== Protein disulfide isomerase-like 1-1 (PDIL1-1), Oryza sativa ==

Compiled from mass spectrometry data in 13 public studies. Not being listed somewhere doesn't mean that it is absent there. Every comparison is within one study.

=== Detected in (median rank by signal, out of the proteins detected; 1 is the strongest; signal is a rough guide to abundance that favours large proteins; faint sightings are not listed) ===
  seed | #16 of 6000 (1 study)
  shoot | #40 of 4300 (1 study)
  shoot (Oryza sativa with Rhizoctonia solani) | #41 of 4300 (1 study)
  seedling | #90 of 4200 (1 study)
  cultured cells | #72 of 1900 (1 study)
  leaf | #140 of 6200 (7 studies, 130 to 700)
  anther | #120 of 1700 (1 study)
  leaf (Oryza sativa with Magnaporthe oryzae) | #270 of 2300 (1 study)

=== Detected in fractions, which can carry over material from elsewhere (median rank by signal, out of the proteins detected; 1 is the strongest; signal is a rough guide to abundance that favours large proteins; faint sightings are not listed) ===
  shoot, extracellular vesicles | #59 of 3900 (1 study)
  mature grain, starch granules | #41 of 1200 (1 study)
  shoot, extracellular vesicles (Oryza sativa with Rhizoctonia solani) | #75 of 3300 (1 study)
  etiolated seedling, plasma membrane | #120 of 1500 (1 study)
  leaf sheath, plasma membrane | #220 of 1900 (1 study)
  leaf, plasma membrane | #260 of 2000 (1 study)

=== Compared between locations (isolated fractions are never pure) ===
  seed vs leaf, in Oryza sativa: 11-fold higher (n=3)